# PC 12:0_18:0

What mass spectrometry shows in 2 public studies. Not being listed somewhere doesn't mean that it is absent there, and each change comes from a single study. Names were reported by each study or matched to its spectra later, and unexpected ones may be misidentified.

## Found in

* MCF-7 cells (Homo sapiens) | 1 study
* T-47D cells (Homo sapiens) | 1 study
* A549 cells (Homo sapiens) | 1 study

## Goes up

* giredestrant (14 days) vs DMSO [human MCF-7 breast cancer cells]: 1.7-fold (n=4)
* giredestrant (1 nM, 7 days) vs DMSO [human MCF-7 breast cancer cells]: 1.7-fold (n=4)
* palbociclib (200 nM, 7 days) vs DMSO [human T-47D breast cancer cells]: 1.6-fold (n=4)
* giredestrant plus palbociclib (7 days) vs DMSO [human T-47D breast cancer cells]: 2-fold (n=4)